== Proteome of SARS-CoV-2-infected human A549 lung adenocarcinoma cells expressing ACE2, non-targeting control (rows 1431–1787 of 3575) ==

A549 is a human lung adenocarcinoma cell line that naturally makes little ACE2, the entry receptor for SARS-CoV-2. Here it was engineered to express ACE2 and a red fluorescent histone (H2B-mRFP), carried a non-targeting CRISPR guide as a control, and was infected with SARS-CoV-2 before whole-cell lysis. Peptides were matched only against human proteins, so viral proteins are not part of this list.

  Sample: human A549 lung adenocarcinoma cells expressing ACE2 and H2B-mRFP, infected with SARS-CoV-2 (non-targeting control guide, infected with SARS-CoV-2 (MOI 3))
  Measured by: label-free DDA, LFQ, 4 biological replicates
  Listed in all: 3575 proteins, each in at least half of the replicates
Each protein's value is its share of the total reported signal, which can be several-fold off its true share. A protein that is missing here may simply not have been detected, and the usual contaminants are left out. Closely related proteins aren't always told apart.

GAR1 (H/ACA ribonucleoprotein complex subunit 1) [Q9NY12]: 95 ppm; CD99L2 (CD99 antigen-like protein 2) [Q8TCZ2]: 95 ppm; PWP1 (Periodic tryptophan protein 1 homolog) [Q13610]: 95 ppm; NOP56 (Nucleolar protein 56) [O00567]: 95 ppm; LBR (Delta(14)-sterol reductase LBR) [Q14739]: 95 ppm; TMEM41B (Transmembrane protein 41B) [Q5BJD5]: 95 ppm; BAG6 (Large proline-rich protein BAG6) [P46379]: 94 ppm; ARFIP1 (Arfaptin-1) [P53367]: 94 ppm; RBM47 (RNA-binding protein 47) [A0AV96]: 94 ppm; TANC1 (Protein TANC1) [Q9C0D5]: 94 ppm; AP2M1 (AP-2 complex subunit mu) [Q96CW1]: 94 ppm; VAPB (Vesicle-associated membrane protein-associated protein B/C) [O95292]: 94 ppm; USO1 (General vesicular transport factor p115) [O60763]: 94 ppm; TTLL12 (Tubulin--tyrosine ligase-like protein 12) [Q14166]: 94 ppm; RAB1A (Ras-related protein Rab-1A) [P62820]: 94 ppm; NCKAP1 (Nck-associated protein 1) [Q9Y2A7]: 94 ppm; SUCLG2 (Succinate--CoA ligase [GDP-forming] subunit beta, mitochondrial) [Q96I99]: 93 ppm; CYRIB (CYFIP-related Rac1 interactor B) [Q9NUQ9]: 93 ppm; FKBP2 (Peptidyl-prolyl cis-trans isomerase FKBP2) [P26885]: 93 ppm; NDUFA9 (NADH dehydrogenase [ubiquinone] 1 alpha subcomplex subunit 9, mitochondrial) [Q16795]: 93 ppm; SRPRB (Signal recognition particle receptor subunit beta) [Q9Y5M8]: 93 ppm; SYAP1 (Synapse-associated protein 1) [Q96A49]: 93 ppm.
RCN2 (Reticulocalbin-2) [Q14257]: 93 ppm; CREBBP (CREB-binding protein) [Q92793]: 93 ppm; NUDCD2 (NudC domain-containing protein 2) [Q8WVJ2]: 93 ppm; SMU1 (WD40 repeat-containing protein SMU1) [Q2TAY7]: 93 ppm; PC (Pyruvate carboxylase, mitochondrial) [P11498]: 93 ppm; PPP2R2A (Serine/threonine-protein phosphatase 2A 55 kDa regulatory subunit B alpha isoform) [P63151]: 92 ppm; RAB18 (Ras-related protein Rab-18) [Q9NP72]: 92 ppm; EXOC4 (Exocyst complex component 4) [Q96A65]: 92 ppm; MAP7 (Ensconsin) [Q14244]: 92 ppm; MYG1 (MYG1 exonuclease) [Q9HB07]: 92 ppm; PEF1 (Peflin) [Q9UBV8]: 92 ppm; DNAJC7 (DnaJ homolog subfamily C member 7) [Q99615]: 92 ppm; PYCR1 (Pyrroline-5-carboxylate reductase 1, mitochondrial) [P32322]: 92 ppm; TCOF1 (Treacle protein) [Q13428]: 92 ppm; NTPCR (Cancer-related nucleoside-triphosphatase) [Q9BSD7]: 92 ppm; RAB21 (Ras-related protein Rab-21) [Q9UL25]: 92 ppm; NPC2 (NPC intracellular cholesterol transporter 2) [P61916]: 92 ppm; MMS19 (MMS19 nucleotide excision repair protein homolog) [Q96T76]: 92 ppm; STAU1 (Double-stranded RNA-binding protein Staufen homolog 1) [O95793]: 91 ppm; NECTIN2 (Nectin-2) [Q92692]: 91 ppm; GIPC1 (PDZ domain-containing protein GIPC1) [O14908]: 91 ppm; NDRG3 (Protein NDRG3) [Q9UGV2]: 91 ppm.
SFXN3 (Sideroflexin-3) [Q9BWM7]: 91 ppm; CISD2 (CDGSH iron-sulfur domain-containing protein 2) [Q8N5K1]: 91 ppm; UTP6 (U3 small nucleolar RNA-associated protein 6 homolog) [Q9NYH9]: 91 ppm, seen in 3 of 4; PKP3 (Plakophilin-3) [Q9Y446]: 91 ppm; SF3A2 (Splicing factor 3A subunit 2) [Q15428]: 91 ppm; CTBP2 (C-terminal-binding protein 2) [P56545]: 91 ppm; MCTS1/MCTS2 (Malignant T-cell-amplified sequence 1) [Q9ULC4]: 91 ppm; GRB2 (Growth factor receptor-bound protein 2) [P62993]: 91 ppm; NDUFB11 (NADH dehydrogenase [ubiquinone] 1 beta subcomplex subunit 11, mitochondrial) [Q9NX14]: 91 ppm, seen in 3 of 4; PHAX (Phosphorylated adapter RNA export protein) [Q9H814]: 91 ppm; EMC1 (ER membrane protein complex subunit 1) [Q8N766]: 91 ppm; PVR (Poliovirus receptor) [P15151]: 91 ppm; EMC7 (Endoplasmic reticulum membrane protein complex subunit 7) [Q9NPA0]: 91 ppm; GNL3 (Guanine nucleotide-binding protein-like 3) [Q9BVP2]: 91 ppm; CPD (Carboxypeptidase D) [O75976]: 91 ppm; PTPA (Serine/threonine-protein phosphatase 2A activator) [Q15257]: 91 ppm; AP3B1 (AP-3 complex subunit beta-1) [O00203]: 91 ppm; LAMTOR3 (Ragulator complex protein LAMTOR3) [Q9UHA4]: 91 ppm; SUMF2 (Inactive C-alpha-formylglycine-generating enzyme 2) [Q8NBJ7]: 90 ppm; ME2 (NAD-dependent malic enzyme, mitochondrial) [P23368]: 90 ppm; SPAG9 (C-Jun-amino-terminal kinase-interacting protein 4) [O60271]: 90 ppm; PAIP1 (Polyadenylate-binding protein-interacting protein 1) [Q9H074]: 90 ppm.
SRP68 (Signal recognition particle subunit SRP68) [Q9UHB9]: 90 ppm; HNRNPH2 (Heterogeneous nuclear ribonucleoprotein H2) [P55795]: 90 ppm; ACACA (Acetyl-CoA carboxylase 1) [Q13085]: 90 ppm; PRPF4 (U4/U6 small nuclear ribonucleoprotein Prp4) [O43172]: 90 ppm; AHCYL1/AHCYL2 (S-adenosylhomocysteine hydrolase-like protein 1) [O43865]: 90 ppm; NAT10 (RNA cytidine acetyltransferase) [Q9H0A0]: 90 ppm; PCNP (PEST proteolytic signal-containing nuclear protein) [Q8WW12]: 90 ppm; CNN2 (Calponin-2) [Q99439]: 90 ppm; ACOT13 (Acyl-coenzyme A thioesterase 13) [Q9NPJ3]: 89 ppm; NDUFA2 (NADH dehydrogenase [ubiquinone] 1 alpha subcomplex subunit 2) [O43678]: 89 ppm; NIPSNAP2 (Protein NipSnap homolog 2) [O75323]: 89 ppm; COA6 (Cytochrome c oxidase assembly factor 6 homolog) [Q5JTJ3]: 89 ppm; WBP11 (WW domain-binding protein 11) [Q9Y2W2]: 89 ppm; SF3A3 (Splicing factor 3A subunit 3) [Q12874]: 89 ppm; BPNT1 (3'(2'),5'-bisphosphate nucleotidase 1) [O95861]: 89 ppm; FKBP10 (Peptidyl-prolyl cis-trans isomerase FKBP10) [Q96AY3]: 89 ppm; H1-0 (Histone H1.0) [P07305]: 88 ppm; ATP6V1B2 (V-type proton ATPase subunit B, brain isoform) [P21281]: 88 ppm; DRG1 (Developmentally-regulated GTP-binding protein 1) [Q9Y295]: 88 ppm; ILK (Scaffold protein ILK) [Q13418]: 88 ppm; MDN1 (Midasin) [Q9NU22]: 88 ppm; PITPNA (Phosphatidylinositol transfer protein alpha isoform) [Q00169]: 88 ppm.
GLRX5 (Glutaredoxin-related protein 5, mitochondrial) [Q86SX6]: 88 ppm; THOC3 (THO complex subunit 3) [Q96J01]: 88 ppm; SH3BGRL (Adapter SH3BGRL) [O75368]: 88 ppm; ENOPH1 (Enolase-phosphatase E1) [Q9UHY7]: 88 ppm; ZNF326 (DBIRD complex subunit ZNF326) [Q5BKZ1]: 88 ppm; AP1B1 (AP-1 complex subunit beta-1) [Q10567]: 88 ppm; MAP3K14 (Mitogen-activated protein kinase kinase kinase 14) [Q99558]: 88 ppm; FBLL1 (RNA 2'-O-methyltransferase FBLL1) [A6NHQ2]: 88 ppm; NCAPD2 (Condensin complex subunit 1) [Q15021]: 88 ppm; NUP50 (Nuclear pore complex protein Nup50) [Q9UKX7]: 88 ppm; PRPSAP1 (Phosphoribosyl pyrophosphate synthase-associated protein 1) [Q14558]: 88 ppm; NDUFC2 (NADH dehydrogenase [ubiquinone] 1 subunit C2) [O95298]: 88 ppm; RAB8A (Ras-related protein Rab-8A) [P61006]: 87 ppm; TIAL1 (Nucleolysin TIAR) [Q01085]: 87 ppm; PPIL1 (Peptidyl-prolyl cis-trans isomerase-like 1) [Q9Y3C6]: 87 ppm; HADH (Hydroxyacyl-coenzyme A dehydrogenase, mitochondrial) [Q16836]: 87 ppm; NUCB2 (Nucleobindin-2) [P80303]: 87 ppm; NOSIP (Nitric oxide synthase-interacting protein) [Q9Y314]: 87 ppm; CZIB (CXXC motif containing zinc binding protein) [Q9NWV4]: 87 ppm; ABCD3 (ATP-binding cassette sub-family D member 3) [P28288]: 87 ppm; MRPS2 (Small ribosomal subunit protein uS2m) [Q9Y399]: 87 ppm; KIF23 (Kinesin-like protein KIF23) [Q02241]: 87 ppm.
RASA1 (Ras GTPase-activating protein 1) [P20936]: 87 ppm, seen in 2 of 4; DTD1 (D-aminoacyl-tRNA deacylase 1) [Q8TEA8]: 87 ppm; GABARAPL1/GABARAP (Gamma-aminobutyric acid receptor-associated protein-like 1) [Q9H0R8]: 86 ppm; NOC2L (Nucleolar complex protein 2 homolog) [Q9Y3T9]: 86 ppm; OSBP (Oxysterol-binding protein 1) [P22059]: 86 ppm; CKAP5 (Cytoskeleton-associated protein 5) [Q14008]: 86 ppm; SLTM (SAFB-like transcription modulator) [Q9NWH9]: 86 ppm; EIF2A (Eukaryotic translation initiation factor 2A) [Q9BY44]: 86 ppm; LAMTOR5 (Ragulator complex protein LAMTOR5) [O43504]: 86 ppm; ACOT1/ACOT2 (Acyl-coenzyme A thioesterase 1) [Q86TX2]: 86 ppm; CLPX (ATP-dependent clpX-like chaperone, mitochondrial) [O76031]: 85 ppm; PTRH2 (Peptidyl-tRNA hydrolase 2, mitochondrial) [Q9Y3E5]: 85 ppm; MPHOSPH10 (U3 small nucleolar ribonucleoprotein protein MPP10) [O00566]: 85 ppm; NIFK (MKI67 FHA domain-interacting nucleolar phosphoprotein) [Q9BYG3]: 85 ppm; PIN4 (Peptidyl-prolyl cis-trans isomerase NIMA-interacting 4) [Q9Y237]: 85 ppm; IRF2BP2 (Interferon regulatory factor 2-binding protein 2) [Q7Z5L9]: 85 ppm; TNPO3 (Transportin-3) [Q9Y5L0]: 85 ppm; MMGT1 (ER membrane protein complex subunit 5) [Q8N4V1]: 85 ppm; PGM2 (Phosphopentomutase) [Q96G03]: 85 ppm; AK3 (GTP:AMP phosphotransferase AK3, mitochondrial) [Q9UIJ7]: 85 ppm; RTN4RL2 (Reticulon-4 receptor-like 2) [Q86UN3]: 84 ppm; ARMC1 (Armadillo repeat-containing protein 1) [Q9NVT9]: 84 ppm.
ARHGEF1 (Rho guanine nucleotide exchange factor 1) [Q92888]: 84 ppm; SLK (STE20-like serine/threonine-protein kinase) [Q9H2G2]: 84 ppm; OVCA2 (Esterase OVCA2) [Q8WZ82]: 84 ppm; PIGT (GPI-anchor transamidase component PIGT) [Q969N2]: 84 ppm; CD9 (CD9 antigen) [P21926]: 84 ppm, seen in 3 of 4; SCO1 (Protein SCO1 homolog, mitochondrial) [O75880]: 84 ppm; ATP6V1G1 (V-type proton ATPase subunit G 1) [O75348]: 84 ppm; PAWR (PRKC apoptosis WT1 regulator protein) [Q96IZ0]: 84 ppm; PCYOX1 (Prenylcysteine oxidase 1) [Q9UHG3]: 84 ppm; SMARCC2 (SWI/SNF complex subunit SMARCC2) [Q8TAQ2]: 84 ppm; ABHD14B (Putative protein-lysine deacylase ABHD14B) [Q96IU4]: 83 ppm; ACAA1 (3-ketoacyl-CoA thiolase, peroxisomal) [P09110]: 83 ppm; GGCT (Gamma-glutamylcyclotransferase) [O75223]: 83 ppm; BAX (Apoptosis regulator BAX) [Q07812]: 83 ppm; DDX39A (ATP-dependent RNA helicase DDX39A) [O00148]: 83 ppm; SARS2 (Serine--tRNA ligase, mitochondrial) [Q9NP81]: 83 ppm; ATAD1 (Outer mitochondrial transmembrane helix translocase) [Q8NBU5]: 83 ppm; SRPK1 (SRSF protein kinase 1) [Q96SB4]: 83 ppm; ERMP1 (Endoplasmic reticulum metallopeptidase 1) [Q7Z2K6]: 83 ppm; HEBP1 (Heme-binding protein 1) [Q9NRV9]: 83 ppm; SCAMP2 (Secretory carrier-associated membrane protein 2) [O15127]: 83 ppm; LSM2 (U6 snRNA-associated Sm-like protein LSm2) [Q9Y333]: 83 ppm.
MAT2B (Methionine adenosyltransferase 2 subunit beta) [Q9NZL9]: 82 ppm; STT3A (Dolichyl-diphosphooligosaccharide--protein glycosyltransferase subunit STT3A) [P46977]: 82 ppm; MTX1 (Metaxin-1) [Q13505]: 82 ppm; PPME1 (Protein phosphatase methylesterase 1) [Q9Y570]: 82 ppm; NSF (Vesicle-fusing ATPase) [P46459]: 82 ppm; PRPF6 (Pre-mRNA-processing factor 6) [O94906]: 82 ppm; PACSIN2 (Protein kinase C and casein kinase substrate in neurons protein 2) [Q9UNF0]: 82 ppm; SCFD1 (Sec1 family domain-containing protein 1) [Q8WVM8]: 82 ppm; SMAP (Small acidic protein) [O00193]: 82 ppm; CSTF2 (Cleavage stimulation factor subunit 2) [P33240]: 82 ppm; BZW1 (eIF5-mimic protein 2) [Q7L1Q6]: 82 ppm; TYMS (Thymidylate synthase) [P04818]: 82 ppm; TXN2 (Thioredoxin, mitochondrial) [Q99757]: 82 ppm; RANBP2 (E3 SUMO-protein ligase RanBP2) [P49792]: 81 ppm; BRD4 (Bromodomain-containing protein 4) [O60885]: 81 ppm; PMPCB (Mitochondrial-processing peptidase subunit beta) [O75439]: 81 ppm; MGST3 (Glutathione S-transferase 3, mitochondrial) [O14880]: 81 ppm; COPS6 (COP9 signalosome complex subunit 6) [Q7L5N1]: 81 ppm; PLOD2 (Procollagen-lysine,2-oxoglutarate 5-dioxygenase 2) [O00469]: 81 ppm; MBOAT7 (Membrane-bound acylglycerophosphatidylinositol O-acyltransferase MBOAT7) [Q96N66]: 81 ppm; ARPC5L (Actin-related protein 2/3 complex subunit 5-like protein) [Q9BPX5]: 81 ppm; PSPC1 (Paraspeckle component 1) [Q8WXF1]: 81 ppm.
OXSR1 (Serine/threonine-protein kinase OSR1) [O95747]: 81 ppm; MAVS (Mitochondrial antiviral-signaling protein) [Q7Z434]: 81 ppm; TESC (Calcineurin B homologous protein 3) [Q96BS2]: 81 ppm; SDHB (Succinate dehydrogenase [ubiquinone] iron-sulfur subunit, mitochondrial) [P21912]: 81 ppm; METAP1 (Methionine aminopeptidase 1) [P53582]: 81 ppm; RO60 (RNA-binding protein RO60) [P10155]: 80 ppm; ALDH1A3 (Retinaldehyde dehydrogenase 3) [P47895]: 80 ppm; POLR2I (DNA-directed RNA polymerase II subunit RPB9) [P36954]: 80 ppm; GTF3C3 (General transcription factor 3C polypeptide 3) [Q9Y5Q9]: 80 ppm; UBE2K (Ubiquitin-conjugating enzyme E2 K) [P61086]: 80 ppm; BLMH (Bleomycin hydrolase) [Q13867]: 80 ppm; PPID (Peptidyl-prolyl cis-trans isomerase D) [Q08752]: 80 ppm; FXR1 (RNA-binding protein FXR1) [P51114]: 80 ppm; CCAR1 (Cell division cycle and apoptosis regulator protein 1) [Q8IX12]: 80 ppm; MUC5AC (Mucin-5AC) [P98088]: 80 ppm; OGT (UDP-N-acetylglucosamine--peptide N-acetylglucosaminyltransferase 110 kDa subunit) [O15294]: 80 ppm; AP2A2 (AP-2 complex subunit alpha-2) [O94973]: 79 ppm; RIDA (2-iminobutanoate/2-iminopropanoate deaminase) [P52758]: 79 ppm; RTF1 (RNA polymerase-associated protein RTF1 homolog) [Q92541]: 79 ppm, seen in 3 of 4; RPE (Ribulose-phosphate 3-epimerase) [Q96AT9]: 79 ppm; MYO18A (Unconventional myosin-XVIIIa) [Q92614]: 79 ppm; SHTN1 (Shootin-1) [A0MZ66]: 79 ppm.
MCU (Calcium uniporter protein, mitochondrial) [Q8NE86]: 79 ppm; WDR43 (WD repeat-containing protein 43) [Q15061]: 78 ppm; TRIP12 (E3 ubiquitin-protein ligase TRIP12) [Q14669]: 78 ppm; USP7 (Ubiquitin carboxyl-terminal hydrolase 7) [Q93009]: 78 ppm; LRRC47 (Leucine-rich repeat-containing protein 47) [Q8N1G4]: 78 ppm; PQBP1 (Polyglutamine-binding protein 1) [O60828]: 78 ppm; ACSL4 (Long-chain-fatty-acid--CoA ligase 4) [O60488]: 78 ppm; YTHDF2 (YTH domain-containing family protein 2) [Q9Y5A9]: 78 ppm; SNX5 (Sorting nexin-5) [Q9Y5X3]: 78 ppm; RBM12 (RNA-binding protein 12) [Q9NTZ6]: 77 ppm; PUM3 (Pumilio homolog 3) [Q15397]: 77 ppm; MTUS1 (Microtubule-associated tumor suppressor 1) [Q9ULD2]: 77 ppm; VAMP3/VAMP2 (Vesicle-associated membrane protein 3) [Q15836]: 77 ppm; PTPN11 (Tyrosine-protein phosphatase non-receptor type 11) [Q06124]: 77 ppm; FECH (Ferrochelatase, mitochondrial) [P22830]: 77 ppm; HCFC1 (Host cell factor 1) [P51610]: 77 ppm; OCIAD1 (OCIA domain-containing protein 1) [Q9NX40]: 77 ppm; OSBPL9 (Oxysterol-binding protein-related protein 9) [Q96SU4]: 77 ppm; RECQL (ATP-dependent DNA helicase Q1) [P46063]: 77 ppm; SEC24B (Protein transport protein Sec24B) [O95487]: 77 ppm; PRKAR1A (cAMP-dependent protein kinase type I-alpha regulatory subunit) [P10644]: 77 ppm; HCCS (Holocytochrome c-type synthase) [P53701]: 77 ppm.
SCRN1 (Secernin-1) [Q12765]: 77 ppm; GFM1 (Elongation factor G, mitochondrial) [Q96RP9]: 76 ppm; FAM98A (Protein FAM98A) [Q8NCA5]: 76 ppm; MRTO4 (mRNA turnover protein 4 homolog) [Q9UKD2]: 76 ppm; CARS1 (Cysteine--tRNA ligase, cytoplasmic) [P49589]: 76 ppm; LXN (Latexin) [Q9BS40]: 76 ppm; PDXDC1 (Pyridoxal-dependent decarboxylase domain-containing protein 1) [Q6P996]: 76 ppm; TIMM13 (Mitochondrial import inner membrane translocase subunit Tim13) [Q9Y5L4]: 76 ppm; CYFIP1/CYFIP2 (Cytoplasmic FMR1-interacting protein 1) [Q7L576]: 76 ppm; UGGT1 (UDP-glucose:glycoprotein glucosyltransferase 1) [Q9NYU2]: 76 ppm; POLR2E (DNA-directed RNA polymerases I, II, and III subunit RPABC1) [P19388]: 75 ppm; RAP1GDS1 (Rap1 GTPase-GDP dissociation stimulator 1) [P52306]: 75 ppm; SBDS (Ribosome maturation protein SBDS) [Q9Y3A5]: 75 ppm; NCBP1 (Nuclear cap-binding protein subunit 1) [Q09161]: 75 ppm; MRPS9 (Small ribosomal subunit protein uS9m) [P82933]: 75 ppm; NUFIP2 (FMR1-interacting protein NUFIP2) [Q7Z417]: 75 ppm; LMO7 (LIM domain only protein 7) [Q8WWI1]: 75 ppm; NUP205 (Nuclear pore complex protein Nup205) [Q92621]: 75 ppm; RBM28 (RNA-binding protein 28) [Q9NW13]: 75 ppm; CARM1 (Histone-arginine methyltransferase CARM1) [Q86X55]: 75 ppm; GORASP2 (Golgi reassembly-stacking protein 2) [Q9H8Y8]: 75 ppm; NFS1 (Cysteine desulfurase) [Q9Y697]: 75 ppm.
NOP16 (Nucleolar protein 16) [Q9Y3C1]: 75 ppm; CCDC124 (Coiled-coil domain-containing protein 124) [Q96CT7]: 75 ppm; HSD17B11 (Estradiol 17-beta-dehydrogenase 11) [Q8NBQ5]: 74 ppm; NDUFA6 (NADH dehydrogenase [ubiquinone] 1 alpha subcomplex subunit 6) [P56556]: 74 ppm; DCBLD2 (Discoidin, CUB and LCCL domain-containing protein 2) [Q96PD2]: 74 ppm; STUB1 (E3 ubiquitin-protein ligase CHIP) [Q9UNE7]: 74 ppm; SCAMP1 (Secretory carrier-associated membrane protein 1) [O15126]: 74 ppm, seen in 3 of 4; RPF2 (Ribosome production factor 2 homolog) [Q9H7B2]: 74 ppm; NAGK (N-acetyl-D-glucosamine kinase) [Q9UJ70]: 74 ppm; AK4 (Adenylate kinase 4, mitochondrial) [P27144]: 74 ppm; PELO (Protein pelota homolog) [Q9BRX2]: 74 ppm; MYCBP (c-Myc-binding protein) [Q99417]: 74 ppm; PPP1R2B/PPP1R2 (Protein phosphatase inhibitor 2 family member B) [Q6NXS1]: 74 ppm; PAPSS1 (Bifunctional 3'-phosphoadenosine 5'-phosphosulfate synthase 1) [O43252]: 74 ppm; MRPL37 (Large ribosomal subunit protein mL37) [Q9BZE1]: 74 ppm; CLUH (Clustered mitochondria protein homolog) [A0A494C0R8]: 74 ppm; MAGED2 (Melanoma-associated antigen D2) [Q9UNF1]: 74 ppm; COMMD9 (COMM domain-containing protein 9) [Q9P000]: 73 ppm; SUCLA2 (Succinate--CoA ligase [ADP-forming] subunit beta, mitochondrial) [Q9P2R7]: 73 ppm; SMNDC1 (Survival of motor neuron-related-splicing factor 30) [O75940]: 73 ppm, seen in 3 of 4; AKR7A2 (Aflatoxin B1 aldehyde reductase member 2) [O43488]: 73 ppm; USP9X (Ubiquitin carboxyl-terminal hydrolase 9X) [Q93008]: 73 ppm.
AP1M1 (AP-1 complex subunit mu-1) [Q9BXS5]: 73 ppm; MRPL27 (Large ribosomal subunit protein bL27m) [Q9P0M9]: 73 ppm; LIN7C (Protein lin-7 homolog C) [Q9NUP9]: 72 ppm; HDAC2 (Histone deacetylase 2) [Q92769]: 72 ppm; SMARCC1 (SWI/SNF complex subunit SMARCC1) [Q92922]: 72 ppm; ESYT2 (Extended synaptotagmin-2) [A0FGR8]: 72 ppm; OAS3 (2'-5'-oligoadenylate synthase 3) [Q9Y6K5]: 72 ppm; PPP1CC (Serine/threonine-protein phosphatase PP1-gamma catalytic subunit) [P36873]: 72 ppm; RHOG (Rho-related GTP-binding protein RhoG) [P84095]: 72 ppm; ATXN10 (Ataxin-10) [Q9UBB4]: 72 ppm; ERLIN2 (Erlin-2) [O94905]: 72 ppm; RAB13 (Ras-related protein Rab-13) [P51153]: 72 ppm; LSM12 (Protein LSM12) [Q3MHD2]: 72 ppm; TRIM47 (E3 ubiquitin-protein ligase TRIM47) [Q96LD4]: 72 ppm; PPIE (Peptidyl-prolyl cis-trans isomerase E) [Q9UNP9]: 72 ppm; PGM3 (Phosphoacetylglucosamine mutase) [O95394]: 72 ppm; YY1/YY2 (Transcriptional repressor protein YY1) [P25490]: 72 ppm; PAF1 (RNA polymerase II-associated factor 1 homolog) [Q8N7H5]: 72 ppm; SPIN1/SPIN3 (Spindlin-1) [Q9Y657]: 72 ppm; RNF13 (E3 ubiquitin-protein ligase RNF13) [O43567]: 72 ppm; CLPTM1L (Lipid scramblase CLPTM1L) [Q96KA5]: 72 ppm; SEC61A1 (Protein transport protein Sec61 subunit alpha isoform 1) [P61619]: 72 ppm.
ECPAS (Proteasome adapter and scaffold protein ECM29) [Q5VYK3]: 72 ppm; NDUFS5 (NADH dehydrogenase [ubiquinone] iron-sulfur protein 5) [O43920]: 72 ppm; ATP1B3 (Sodium/potassium-transporting ATPase subunit beta-3) [P54709]: 72 ppm; RRAS (Ras-related protein R-Ras) [P10301]: 71 ppm; TMEM11 (Transmembrane protein 11, mitochondrial) [P17152]: 71 ppm; VPS4B (Vacuolar protein sorting-associated protein 4B) [O75351]: 71 ppm; CDS2 (Phosphatidate cytidylyltransferase 2) [O95674]: 71 ppm; MIX23 (Protein MIX23) [Q4VC31]: 71 ppm, seen in 3 of 4; SYMPK (Symplekin) [Q92797]: 71 ppm; IDH3G (Isocitrate dehydrogenase [NAD] subunit gamma, mitochondrial) [P51553]: 71 ppm; CDC5L (Cell division cycle 5-like protein) [Q99459]: 71 ppm; NQO2 (Ribosyldihydronicotinamide dehydrogenase [quinone]) [P16083]: 71 ppm; STT3B (Dolichyl-diphosphooligosaccharide--protein glycosyltransferase subunit STT3B) [Q8TCJ2]: 71 ppm; MYH14 (Myosin-14) [Q7Z406]: 71 ppm; ATP6V1F (V-type proton ATPase subunit F) [Q16864]: 71 ppm; KPNA3 (Importin subunit alpha-4) [O00505]: 71 ppm; PIP4K2C (Phosphatidylinositol 5-phosphate 4-kinase type-2 gamma) [Q8TBX8]: 71 ppm; LANCL1 (Glutathione S-transferase LANCL1) [O43813]: 71 ppm; GET3 (ATPase GET3) [O43681]: 71 ppm; BRI3BP (BRI3-binding protein) [Q8WY22]: 71 ppm, seen in 3 of 4; BCAT2 (Branched-chain-amino-acid aminotransferase, mitochondrial) [O15382]: 71 ppm; ZC3H15 (Zinc finger CCCH domain-containing protein 15) [Q8WU90]: 71 ppm.
UBE2Z (Ubiquitin-conjugating enzyme E2 Z) [Q9H832]: 71 ppm; MOGS (Mannosyl-oligosaccharide glucosidase) [Q13724]: 71 ppm; DPM1 (Dolichol-phosphate mannosyltransferase subunit 1) [O60762]: 71 ppm; PFKM (ATP-dependent 6-phosphofructokinase, muscle type) [P08237]: 71 ppm; TMX2 (Thioredoxin-related transmembrane protein 2) [Q9Y320]: 70 ppm; TOMM22 (Mitochondrial import receptor subunit TOM22 homolog) [Q9NS69]: 70 ppm; PCM1 (Pericentriolar material 1 protein) [Q15154]: 70 ppm; CAV2 (Caveolin-2) [P51636]: 70 ppm; NDUFA12 (NADH dehydrogenase [ubiquinone] 1 alpha subcomplex subunit 12) [Q9UI09]: 70 ppm; ATP5ME (ATP synthase F(0) complex subunit e, mitochondrial) [P56385]: 70 ppm; MRPS22 (Small ribosomal subunit protein mS22) [P82650]: 70 ppm; CDK11A/CDK11B (Cyclin-dependent kinase 11A) [Q9UQ88]: 70 ppm; QDPR (Dihydropteridine reductase) [P09417]: 70 ppm; PSPH (Phosphoserine phosphatase) [P78330]: 70 ppm; RPRD1B (Regulation of nuclear pre-mRNA domain-containing protein 1B) [Q9NQG5]: 70 ppm; MRPL10 (Large ribosomal subunit protein uL10m) [Q7Z7H8]: 70 ppm; YIPF5 (Protein YIPF5) [Q969M3]: 70 ppm; GLG1 (Golgi apparatus protein 1) [Q92896]: 70 ppm; MYO1E (Unconventional myosin-Ie) [Q12965]: 70 ppm; SPINT2 (Kunitz-type protease inhibitor 2) [O43291]: 70 ppm; PRPF40A (Pre-mRNA-processing factor 40 homolog A) [O75400]: 70 ppm; HDGFL2 (Hepatoma-derived growth factor-related protein 2) [Q7Z4V5]: 70 ppm.
CPPED1 (Serine/threonine-protein phosphatase CPPED1) [Q9BRF8]: 70 ppm; NUDCD1 (NudC domain-containing protein 1) [Q96RS6]: 70 ppm; PPP6R3 (Serine/threonine-protein phosphatase 6 regulatory subunit 3) [Q5H9R7]: 70 ppm; STK24 (Serine/threonine-protein kinase 24) [Q9Y6E0]: 70 ppm; TACC2 (Transforming acidic coiled-coil-containing protein 2) [O95359]: 70 ppm; GNAS (Guanine nucleotide-binding protein G(s) subunit alpha isoforms short) [P63092]: 70 ppm; CBX1 (Chromobox protein homolog 1) [P83916]: 70 ppm; BPNT2 (Golgi-resident adenosine 3',5'-bisphosphate 3'-phosphatase) [Q9NX62]: 70 ppm; USP10 (Ubiquitin carboxyl-terminal hydrolase 10) [Q14694]: 70 ppm; BUD31 (Protein BUD31 homolog) [P41223]: 69 ppm; IGF2BP3 (Insulin-like growth factor 2 mRNA-binding protein 3) [O00425]: 69 ppm; MRPS7 (Small ribosomal subunit protein uS7m) [Q9Y2R9]: 69 ppm; SLC39A14 (Metal cation symporter ZIP14) [Q15043]: 69 ppm; UBA6 (Ubiquitin-like modifier-activating enzyme 6) [A0AVT1]: 69 ppm; POLD1 (DNA polymerase delta catalytic subunit) [P28340]: 69 ppm; TMEM256 (Transmembrane protein 256) [Q8N2U0]: 69 ppm; UNC93B1 (Protein unc-93 homolog B1) [Q9H1C4]: 69 ppm; SARS1 (Serine--tRNA ligase, cytoplasmic) [P49591]: 69 ppm; DDX24 (ATP-dependent RNA helicase DDX24) [Q9GZR7]: 69 ppm; SORD (Sorbitol dehydrogenase) [Q00796]: 69 ppm; MRPS26 (Small ribosomal subunit protein mS26) [Q9BYN8]: 69 ppm; SLC25A13 (Electrogenic aspartate/glutamate antiporter SLC25A13, mitochondrial) [Q9UJS0]: 69 ppm.
PGAM5 (Serine/threonine-protein phosphatase PGAM5, mitochondrial) [Q96HS1]: 69 ppm; PDCD10 (Programmed cell death protein 10) [Q9BUL8]: 69 ppm; GALNT2 (Polypeptide N-acetylgalactosaminyltransferase 2) [Q10471]: 69 ppm; DNPEP (Aspartyl aminopeptidase) [Q9ULA0]: 69 ppm; MEMO1 (Protein MEMO1) [Q9Y316]: 69 ppm.